# Sus scrofa Phosphatidylinositol 3-kinase catalytic subunit type 3 (PIK3C3) [Q5D891]

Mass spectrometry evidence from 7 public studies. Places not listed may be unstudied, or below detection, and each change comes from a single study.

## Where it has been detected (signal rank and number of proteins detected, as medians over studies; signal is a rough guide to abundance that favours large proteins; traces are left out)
  pituitary gland  rank 2200 of 6400 (1 study)
  pancreatic ductal organoids  rank 2700 of 8300 (1 study)
  cerebral cortex  rank 2100 of 4600 (1 study)
  pancreas  rank 2700 of 6900 (1 study)
  caudate nucleus  rank 2800 of 5100 (1 study)
  anterior pituitary cells  rank 3200 of 6400 (1 study)
  lung  rank 3400 of 6100 (1 study)
  liver  rank 3800 of 5600 (1 study)